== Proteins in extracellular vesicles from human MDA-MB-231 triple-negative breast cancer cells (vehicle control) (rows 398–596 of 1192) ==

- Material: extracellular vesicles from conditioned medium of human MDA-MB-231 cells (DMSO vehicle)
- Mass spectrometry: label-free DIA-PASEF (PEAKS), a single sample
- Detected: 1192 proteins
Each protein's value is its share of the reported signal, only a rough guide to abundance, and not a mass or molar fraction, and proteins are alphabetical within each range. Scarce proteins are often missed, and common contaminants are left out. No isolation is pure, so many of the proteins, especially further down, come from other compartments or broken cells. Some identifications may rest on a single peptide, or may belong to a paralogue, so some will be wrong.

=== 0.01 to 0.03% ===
- ACLY, ATP-citrate synthase
- ACTN1, Alpha-actinin-1
- ACTR2, Actin-related protein 2
- ADGRF5, Adhesion G protein-coupled receptor F5
- ANXA4, Annexin A4
- ANXA7, Annexin A7
- ARF1, ADP-ribosylation factor 1
- ARPC1B, Actin-related protein 2/3 complex subunit 1B
- ATIC, Bifunctional purine biosynthesis protein ATIC
- CAB39, Calcium-binding protein 39
- CACNA2D1, Voltage-dependent calcium channel subunit alpha-2/delta-1
- CAND1, Cullin-associated NEDD8-dissociated protein 1
- CAPG, Macrophage-capping protein
- CAPZA1, F-actin-capping protein subunit alpha-1
- CAPZA2, F-actin-capping protein subunit alpha-2
- CAPZB, F-actin-capping protein subunit beta
- CASK, Peripheral plasma membrane protein CASK
- CCL21, C-C motif chemokine 21
- CCN1, CCN family member 1
- CD276, CD276 antigen
- CD63, CD63 antigen
- CD74, HLA class II histocompatibility antigen gamma chain
- CDC37, Hsp90 co-chaperone Cdc37
- CFI, Complement factor I
- CHMP4B, Charged multivesicular body protein 4b
- CHMP5, Charged multivesicular body protein 5
- CLEC3B, Tetranectin
- CLTA, Clathrin light chain A
- COL12A1, Collagen alpha-1(XII) chain
- CPNE8, Copine-8
- CRIM1, Cysteine-rich motor neuron 1 protein
- CTSZ, Cathepsin Z
- DDAH2, Putative hydrolase DDAH2
- DDB1, DNA damage-binding protein 1
- DES, Desmin
- DNAJA1, DnaJ homolog subfamily A member 1
- DNAJC25, DnaJ homolog subfamily C member 25
- DNASE2, Deoxyribonuclease-2-alpha
- DOCK9, Dedicator of cytokinesis protein 9
- DPYSL2, Dihydropyrimidinase-related protein 2
- EEF1B2, Elongation factor 1-beta
- ENO2, Gamma-enolase
- ERBIN, Erbin
- ERMN, Ermin
- ESAM, Endothelial cell-selective adhesion molecule
- F9, Coagulation factor IX
- FKBP8, Peptidyl-prolyl cis-trans isomerase FKBP8
- G6PD, Glucose-6-phosphate 1-dehydrogenase
- GANAB, Neutral alpha-glucosidase AB
- GDI1, Rab GDP dissociation inhibitor alpha
- GGH, Gamma-glutamyl hydrolase
- GIPC1, PDZ domain-containing protein GIPC1
- GNAI1, Guanine nucleotide-binding protein G(i) subunit alpha-1
- GNAQ, Guanine nucleotide-binding protein G(q) subunit alpha
- GOLGA7, Golgin subfamily A member 7
- GOT2, Aspartate aminotransferase, mitochondrial
- GPC1, Glypican-1
- GPC6, Glypican-6
- GSS, Glutathione synthetase
- HARS1, Histidine--tRNA ligase, cytoplasmic
- HEXA, Beta-hexosaminidase subunit alpha
- ICOSLG, ICOS ligand
- IL1RAP, Interleukin-1 receptor accessory protein
- IL6ST, Interleukin-6 receptor subunit beta
- ILF3, Interleukin enhancer-binding factor 3
- JAK1, Tyrosine-protein kinase JAK1
- KIRREL1, Kin of IRRE-like protein 1
- KRT8, Keratin, type II cytoskeletal 8
- LAMB1, Laminin subunit beta-1
- LAMTOR1, Ragulator complex protein LAMTOR1
- LAPTM4A, Lysosomal-associated transmembrane protein 4A
- LDHAL6B, L-lactate dehydrogenase A-like 6B
- LGALS3, Galectin-3
- LGMN, Legumain
- LNPEP, Leucyl-cystinyl aminopeptidase
- LUM, Lumican
- LYN, Tyrosine-protein kinase Lyn
- MAMDC2, MAM domain-containing protein 2
- MMP1, Interstitial collagenase
- MPZL1, Myelin protein zero-like protein 1
- NCF2, Neutrophil cytosol factor 2
- NCSTN, Nicastrin
- NIBAN1, Protein Niban 1
- NME1, Nucleoside diphosphate kinase A
- NPTN, Neuroplastin
- NUCB1, Nucleobindin-1
- NUTF2, Nuclear transport factor 2
- PACSIN3, Protein kinase C and casein kinase substrate in neurons protein 3
- PAFAH1B2, Platelet-activating factor acetylhydrolase IB subunit alpha2
- PAICS, Bifunctional phosphoribosylaminoimidazole carboxylase/phosphoribosylaminoimidazole succinocarboxamide synthetase
- PCBP1, Poly(rC)-binding protein 1
- PCNA, Proliferating cell nuclear antigen
- PDCD10, Programmed cell death protein 10
- PEF1, Peflin
- PEPD, Xaa-Pro dipeptidase
- PGAM2, Phosphoglycerate mutase 2
- PGD, 6-phosphogluconate dehydrogenase, decarboxylating
- PGLS, 6-phosphogluconolactonase
- PI4KA, Phosphatidylinositol 4-kinase alpha
- PLEKHB2, Pleckstrin homology domain-containing family B member 2
- PLIN3, Perilipin-3
- PLOD3, Multifunctional procollagen lysine hydroxylase and glycosyltransferase LH3
- PPA1, Inorganic pyrophosphatase
- PROCR, Endothelial protein C receptor
- PSAT1, Phosphoserine aminotransferase
- PTGES3, Prostaglandin E synthase 3
- PTPRF, Receptor-type tyrosine-protein phosphatase F
- PTPRK, Receptor-type tyrosine-protein phosphatase kappa
- RAB13, Ras-related protein Rab-13
- RAB23, Ras-related protein Rab-23
- RAB34
- RAB5A, Ras-related protein Rab-5A
- RAB8A, Ras-related protein Rab-8A
- RAC2, Ras-related C3 botulinum toxin substrate 2
- RAN, GTP-binding nuclear protein Ran
- RGN, Regucalcin
- RHOC, Rho-related GTP-binding protein RhoC
- RNPEP, Aminopeptidase B
- ROR1, Inactive tyrosine-protein kinase transmembrane receptor ROR1
- RPLP2, Large ribosomal subunit protein P2
- RPS4X, Small ribosomal subunit protein eS4, X isoform
- S100A13, Protein S100-A13
- S100A4, Protein S100-A4
- S100A6, Protein S100-A6
- SERINC3, Serine incorporator 3
- SERPINB8, Serpin B8
- SERPINE1, Plasminogen activator inhibitor 1
- SERPINF1, Pigment epithelium-derived factor
- SH3GL1, Endophilin-A2
- SLC31A1, High affinity copper uptake protein 1
- SLC35B2, Adenosine 3'-phospho 5'-phosphosulfate transporter 1
- SLC39A14, Metal cation symporter ZIP14
- SLC52A2, Solute carrier family 52, riboflavin transporter, member 2
- SMS, Spermine synthase
- SPPL2A, Signal peptide peptidase-like 2A
- SPTAN1, Spectrin alpha chain, non-erythrocytic 1
- SQSTM1, Sequestosome-1
- SRI, Sorcin
- ST13, Hsc70-interacting protein
- ST13P4, Putative protein FAM10A4
- STEAP3, Metalloreductase STEAP3
- STX4, Syntaxin-4
- STX7, Syntaxin-7
- SYPL1, Synaptophysin-like protein 1
- THBS2, Thrombospondin-2
- THBS4, Thrombospondin-4
- TLN2, Talin-2
- TM9SF4, Transmembrane 9 superfamily member 4
- TPBG, Trophoblast glycoprotein
- TPM1, Tropomyosin alpha-1 chain
- TPM3, Tropomyosin alpha-3 chain
- TPT1, Translationally-controlled tumor protein
- TSG101, Tumor susceptibility gene 101 protein
- TUBA1C, Tubulin alpha-1C chain
- VAMP7, Vesicle-associated membrane protein 7
- VBP1, Prefoldin subunit 3
- VPS26A, Vacuolar protein sorting-associated protein 26A
- WARS1, Tryptophan--tRNA ligase, cytoplasmic
- YWHAH, 14-3-3 protein eta
- ZDHHC5, Palmitoyltransferase ZDHHC5

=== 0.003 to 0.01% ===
- ABI1, Abl interactor 1
- BLMH, Bleomycin hydrolase
- CCT8, T-complex protein 1 subunit theta
- CD82, CD82 antigen
- CDH2, Cadherin-2
- CHP1, Calcineurin B homologous protein 1
- COL13A1, Collagen alpha-1(XIII) chain
- CTH, Cystathionine gamma-lyase
- CTNNA3, Catenin alpha-3
- CYFIP2, Cytoplasmic FMR1-interacting protein 2
- DPYSL3, Dihydropyrimidinase-related protein 3
- ECM1, Extracellular matrix protein 1
- EIF6, Eukaryotic translation initiation factor 6
- FH, Fumarate hydratase, mitochondrial
- HLA-DQA2, HLA class II histocompatibility antigen, DQ alpha 2 chain
- HRAS, GTPase HRas
- HSPE1, 10 kDa heat shock protein, mitochondrial
- ITGA8, Integrin alpha-8
- KATNAL2, Katanin p60 ATPase-containing subunit A-like 2
- MITD1, MIT domain-containing protein 1
- MYH11, Myosin-11
- NARS1, Asparagine--tRNA ligase, cytoplasmic
- OLA1, Obg-like ATPase 1
- PCMT1, Protein-L-isoaspartate(D-aspartate) O-methyltransferase
- PDIA3, Protein disulfide-isomerase A3
- PGLYRP2, N-acetylmuramoyl-L-alanine amidase
- PRDX2, Peroxiredoxin-2
- PRKCSH, Glucosidase 2 subunit beta
- PSMA3, Proteasome subunit alpha type-3
- SLC39A10, Zinc transporter ZIP10
- SND1, Staphylococcal nuclease domain-containing protein 1
- SPRY2, Protein sprouty homolog 2
- SRC, Proto-oncogene tyrosine-protein kinase Src
- SRM, Spermidine synthase
- STMN1, Stathmin
- STXBP3, Syntaxin-binding protein 3
- TMEM51, Transmembrane protein 51
- TSPAN5, Tetraspanin-5
- VPS4B, Vacuolar protein sorting-associated protein 4B